# SAUSA300_2289 DUF805 domain-containing protein in Staphylococcus aureus [A0A0H2XKJ6]

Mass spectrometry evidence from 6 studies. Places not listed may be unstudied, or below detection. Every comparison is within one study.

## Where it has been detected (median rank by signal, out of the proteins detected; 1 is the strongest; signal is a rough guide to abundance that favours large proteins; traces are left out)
• cultured cells — #850 of 1700 (4 studies, 740 to 1200)

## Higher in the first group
• Staphylococcus aureus USA300 JE2 transposon mutants grown overnight in Todd Hewitt broth | Stk1 (pknB) disruption vs control sdrE disruption | 1.7x (n=4)
• Staphylococcus aureus USA300 JE2 cultures in BHI broth | cefazolin (16 µg/mL) vs untreated | 1.8x (n=3)
• Staphylococcus aureus JE2 (MRSA) cultures grown on agar | growth in milk vs growth on BHI | 1.7x (n=5)
• Staphylococcus aureus JE2 (MRSA) cultures grown on agar | growth in milk vs growth on bovine serum | 3x (n=5)

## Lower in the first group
• Staphylococcus aureus USA300 LAC wild-type cells grown in TSB | 500 µM 2,2-dipyridyl (6 h) vs untreated | 3.2x (n=3)
• Staphylococcus aureus USA300 Lac (JE2) cells | 6 µM L15 (5 h) vs DMSO | 1.5x (n=4)